## RNPEP – Arginyl aminopeptidase, Macaca fascicularis [A0A2K5TWX6]

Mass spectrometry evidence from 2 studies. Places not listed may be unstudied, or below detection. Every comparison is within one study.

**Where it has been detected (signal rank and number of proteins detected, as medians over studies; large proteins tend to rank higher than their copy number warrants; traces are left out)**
* liver	rank 2000 of 4300 (1 study)
* spinal cord	rank 2300 of 5200 (1 study)
* cerebral cortex	rank 3300 of 5300 (1 study)